== Transformed M1B26 versus parental MCF10A human breast epithelial cells ==

M1B26 is an in-house derivative of the non-tumorigenic MCF10A mammary epithelial line that models the first steps of breast cell transformation. Both lines were grown alone, fluorescently labelled (M1B26 green, MCF10A red) and recovered by cell sorting before whole-cell proteome analysis. The comparison shows how the transformed state differs from the parental cells it arose from.

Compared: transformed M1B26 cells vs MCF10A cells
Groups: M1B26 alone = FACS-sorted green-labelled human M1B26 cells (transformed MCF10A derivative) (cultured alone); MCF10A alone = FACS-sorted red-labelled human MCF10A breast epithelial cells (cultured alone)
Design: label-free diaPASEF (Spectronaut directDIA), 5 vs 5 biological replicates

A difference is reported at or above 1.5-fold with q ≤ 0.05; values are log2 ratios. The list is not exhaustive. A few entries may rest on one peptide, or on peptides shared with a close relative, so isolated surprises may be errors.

Of 7232 proteins tested, 77 were higher and 85 lower in “M1B26 alone” than in “MCF10A alone”.

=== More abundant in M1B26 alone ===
Gene,Protein name,Log2 ratio,Replicates agreeing
LCP1,Plastin-2,+5.5,5/5
SULT1A1,Sulfotransferase 1A1,+2.3,5/5
CES1,Liver carboxylesterase 1,+2.2,5/5
CLIC2,Chloride intracellular channel protein 2,+1.8,5/5
ALDH1A3,Retinaldehyde dehydrogenase 3,+1.7,5/5
MCAM,Cell surface glycoprotein MUC18,+1.4,5/5
GDA,Guanine deaminase,+1.4,5/5
TWSG1,Twisted gastrulation protein homolog 1,+1.2,5/5
PITPNC1,Cytoplasmic phosphatidylinositol transfer protein 1,+1.2,5/5
IL1B,Interleukin-1 beta,+1.1,5/5
GGH,Gamma-glutamyl hydrolase,+1.1,5/5
ARHGDIB,Rho GDP-dissociation inhibitor 2,+1.1,5/5
MYEF2,Myelin expression factor 2,+1.1,5/5
CLTA,Clathrin light chain A,+1.0,5/5
SOX15,Transcription factor SOX-15,+1.0,5/5
PODXL,Podocalyxin,+1.0,5/5
ANXA6,Annexin A6,+0.9,5/5
CAMK1D,Calcium/calmodulin-dependent protein kinase type 1D,+0.9,5/5
TRIQK,Triple QxxK/R motif-containing protein,+0.9,5/5
OCLN,Occludin,+0.9,5/5
SYNGR2,Synaptogyrin-2,+0.9,5/5
EPHA2,Ephrin type-A receptor 2,+0.9,5/5
ZFP36L1,mRNA decay activator protein ZFP36L1,+0.9,5/5
ENO2,Gamma-enolase,+0.9,5/5
NUDT12,NAD-capped RNA hydrolase NUDT12,+0.9,5/5
GSDMD,Gasdermin-D,+0.9,5/5
AFAP1L1,Actin filament-associated protein 1-like 1,+0.9,5/5
SHPK,Sedoheptulokinase,+0.8,5/5
MRM1,"rRNA methyltransferase 1, mitochondrial",+0.8,5/5
ENTPD2,Ectonucleoside triphosphate diphosphohydrolase 2,+0.8,5/5
MAP2K3,Dual specificity mitogen-activated protein kinase kinase 3,+0.8,5/5
DHRS11,Dehydrogenase/reductase SDR family member 11,+0.8,5/5
SERPINE1,Plasminogen activator inhibitor 1,+0.8,4/4
MAPT,Microtubule-associated protein tau,+0.8,5/5
JMJD6,Bifunctional arginine demethylase and lysyl-hydroxylase JMJD6,+0.8,5/5
ELAVL2,ELAV-like protein 2,+0.8,5/5
NT5C3B,7-methylguanosine phosphate-specific 5'-nucleotidase,+0.8,5/5
PDCL,Phosducin-like protein,+0.8,5/5
WBP2,WW domain-binding protein 2,+0.7,5/5
PFAS,Phosphoribosylformylglycinamidine synthase,+0.7,5/5
DCBLD2,"Discoidin, CUB and LCCL domain-containing protein 2",+0.7,5/5
NXN,Nucleoredoxin,+0.7,5/5
GRB2,Growth factor receptor-bound protein 2,+0.7,5/5
ELAC2,Zinc phosphodiesterase ELAC protein 2,+0.7,5/5
POLRMT,"DNA-directed RNA polymerase, mitochondrial",+0.7,5/5
ARRB2,Beta-arrestin-2,+0.7,5/5
ARHGDIA,Rho GDP-dissociation inhibitor 1,+0.7,5/5
RSAD1,"Radical S-adenosyl methionine domain-containing protein 1, mitochondrial",+0.7,5/5
GALK1,Galactokinase,+0.7,5/5
MRM3,"rRNA methyltransferase 3, mitochondrial",+0.6,5/5
NLE1,Notchless protein homolog 1,+0.6,5/5
HEMK2,Methyltransferase HEMK2,+0.6,5/5
ASPSCR1,Tether containing UBX domain for GLUT4,+0.6,5/5
PTRH2,"Peptidyl-tRNA hydrolase 2, mitochondrial",+0.6,5/5
SNCA,Alpha-synuclein,+0.6,5/5
ABR,Active breakpoint cluster region-related protein,+0.6,5/5
STAT5B,Signal transducer and activator of transcription 5B,+0.6,5/5
RAB6B,Ras-related protein Rab-6B,+0.6,5/5
H1-0,Histone H1.0,+0.6,5/5
DNAJC7,DnaJ homolog subfamily C member 7,+0.6,5/5
NME2,Nucleoside diphosphate kinase B,+0.6,5/5
COIL,Coilin,+0.6,5/5
TANC2,Protein TANC2,+0.6,5/5
NME1,Nucleoside diphosphate kinase A,+0.6,5/5
DHX8,ATP-dependent RNA helicase DHX8,+0.6,5/5
ACACA,Acetyl-CoA carboxylase 1,+0.6,5/5
NF1,Neurofibromin,+0.6,5/5

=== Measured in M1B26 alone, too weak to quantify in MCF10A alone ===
Gene name,Name,Replicates detected
SAMSN1,SAM domain-containing protein SAMSN-1,5/5
PRKCZ,Protein kinase C zeta type,4/5
PNPLA2,Patatin-like phospholipase domain-containing protein 2,5/5
MLX,Max-like protein X,5/5
DUSP4,Dual specificity protein phosphatase 4,5/5
SULT1E1,Sulfotransferase 1E1,5/5
IRS1,Insulin receptor substrate 1,4/5
RGL2,Ral guanine nucleotide dissociation stimulator-like 2,4/5
STEAP1B,STEAP family member 1B,4/5
RINL,Ras and Rab interactor-like protein,4/5

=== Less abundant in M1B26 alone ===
Gene name,Protein,Log2 ratio,Replicates agreeing
SERPINA3,Alpha-1-antichymotrypsin,-2.7,5/5
TACC2,Transforming acidic coiled-coil-containing protein 2,-1.9,5/5
AKR1C2,Aldo-keto reductase family 1 member C2,-1.8,5/5
TACSTD2,Tumor-associated calcium signal transducer 2,-1.7,5/5
TYMP,Thymidine phosphorylase,-1.6,5/5
S100A4,Protein S100-A4,-1.6,5/5
EPPK1,Epiplakin,-1.5,5/5
AKR1C1,Aldo-keto reductase family 1 member C1,-1.5,5/5
SELENBP1,Methanethiol oxidase,-1.4,5/5
SDR16C5,Epidermal retinol dehydrogenase 2,-1.3,5/5
SDC4,Syndecan-4,-1.3,5/5
ALDH1L2,Mitochondrial 10-formyltetrahydrofolate dehydrogenase,-1.2,5/5
SAA1,Serum amyloid A-1 protein,-1.2,5/5
AKR1B10,Aldo-keto reductase family 1 member B10,-1.2,5/5
MUC1,Mucin-1,-1.2,5/5
RAB7B,Ras-related protein Rab-7b,-1.2,5/5
AKR1C3,Aldo-keto reductase family 1 member C3,-1.1,5/5
NUP210,Nuclear pore membrane glycoprotein 210,-1.1,5/5
HSPA2,Heat shock-related 70 kDa protein 2,-1.1,5/5
CYP1B1,Cytochrome P450 1B1,-1.0,5/5
CA12,Carbonic anhydrase 12,-1.0,5/5
APMAP,Adipocyte plasma membrane-associated protein,-1.0,5/5
GFPT2,Glutamine--fructose-6-phosphate aminotransferase [isomerizing] 2,-1.0,5/5
ATAD3B,ATPase family AAA domain-containing protein 3B,-1.0,5/5
SYK,Tyrosine-protein kinase SYK,-1.0,5/5
ACSL1,Long-chain-fatty-acid--CoA ligase 1,-0.9,5/5
TRIM29,Tripartite motif-containing protein 29,-0.9,5/5
SIAE,Sialate O-acetylesterase,-0.9,5/5
TCIRG1,V-type proton ATPase 116 kDa subunit a 3,-0.9,5/5
SGPP2,Sphingosine-1-phosphate phosphatase 2,-0.9,5/5
CBR1,Carbonyl reductase [NADPH] 1,-0.9,5/5
TMT1A,Thiol S-methyltransferase TMT1A,-0.9,5/5
IMPA2,Inositol monophosphatase 2,-0.9,5/5
LOX,Protein-lysine 6-oxidase,-0.8,5/5
TSPAN9,Tetraspanin-9,-0.8,5/5
PDCD4,Programmed cell death protein 4,-0.8,5/5
ATAD3A,ATPase family AAA domain-containing protein 3A,-0.8,5/5
MACROH2A2,Core histone macro-H2A.2,-0.8,5/5
ADGRG1,Adhesion G-protein coupled receptor G1,-0.8,2/2
CLCA2,Calcium-activated chloride channel regulator 2,-0.8,5/5
TSPAN4,Tetraspanin-4,-0.8,5/5
CD109,CD109 antigen,-0.8,5/5
DYSF,Dysferlin,-0.8,4/4
ANPEP,Aminopeptidase N,-0.8,5/5
MSMO1,Methylsterol monooxygenase 1,-0.8,5/5
RAB30,Ras-related protein Rab-30,-0.8,4/4
CDH13,Cadherin-13,-0.8,5/5
EPB41L1,Band 4.1-like protein 1,-0.8,5/5
SDC1,Syndecan-1,-0.8,5/5
TJP3,Tight junction protein ZO-3,-0.7,5/5
GPC1,Glypican-1,-0.7,5/5
IFI16,Gamma-interferon-inducible protein 16,-0.7,5/5
ABCC2,ATP-binding cassette sub-family C member 2,-0.7,5/5
ACOX3,Peroxisomal acyl-coenzyme A oxidase 3,-0.7,5/5
MPC1,Mitochondrial pyruvate carrier 1,-0.7,5/5
TMEM132A,Transmembrane protein 132A,-0.7,4/4
KYNU,Kynureninase,-0.7,5/5
DSP,Desmoplakin,-0.7,5/5
CKMT1A,"Creatine kinase U-type, mitochondrial",-0.7,5/5
BDH1,"D-beta-hydroxybutyrate dehydrogenase, mitochondrial",-0.7,5/5
DLG5,Disks large homolog 5,-0.7,5/5
SDCBP,Syntenin-1,-0.7,5/5
EPHX1,Epoxide hydrolase 1,-0.7,5/5
RAB27B,Ras-related protein Rab-27B,-0.7,5/5
MTARC1,Mitochondrial amidoxime-reducing component 1,-0.7,5/5
CD44,CD44 antigen,-0.7,5/5
ALG3,"Dol-P-Man:Man(5)GlcNAc(2)-PP-Dol alpha-1,3-mannosyltransferase",-0.7,5/5
LSS,Lanosterol synthase,-0.6,5/5
PLOD3,Multifunctional procollagen lysine hydroxylase and glycosyltransferase LH3,-0.6,5/5
ATP1B1,Sodium/potassium-transporting ATPase subunit beta-1,-0.6,5/5
NEBL,Nebulette,-0.6,5/5
IFNGR1,Interferon gamma receptor 1,-0.6,5/5
TACC1,Transforming acidic coiled-coil-containing protein 1,-0.6,5/5
AKR1B1,Aldo-keto reductase family 1 member B1,-0.6,5/5
PDXK,Pyridoxal kinase,-0.6,5/5
ENTPD5,Nucleoside diphosphate phosphatase ENTPD5,-0.6,5/5
SRGAP3,SLIT-ROBO Rho GTPase-activating protein 3,-0.6,5/5
TRIM22,E3 ubiquitin-protein ligase TRIM22,-0.6,5/5
AGRN,Agrin,-0.6,5/5
CTSD,Cathepsin D,-0.6,5/5
PANK4,4'-phosphopantetheine phosphatase,-0.6,5/5
TMEM128,Transmembrane protein 128,-0.6,5/5
MAOB,Amine oxidase [flavin-containing] B,-0.6,5/5
INF2,Inverted formin-2,-0.6,5/5

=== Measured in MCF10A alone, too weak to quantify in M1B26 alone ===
Gene name,Name,Replicates detected
ELK1,ETS domain-containing protein Elk-1,4/5

Plastin-2 (LCP1), an actin-bundling protein usually associated with leukocytes but also expressed in some carcinomas, is many-fold higher in M1B26 cells. Several aldo-keto reductases (AKR1C1, AKR1C2, AKR1C3, AKR1B10) and alpha-1-antichymotrypsin are lower, while interleukin-1 beta and the BMP modulator TWSG1 are higher. Because the two lines have been propagated separately, some differences may reflect line drift rather than transformation itself.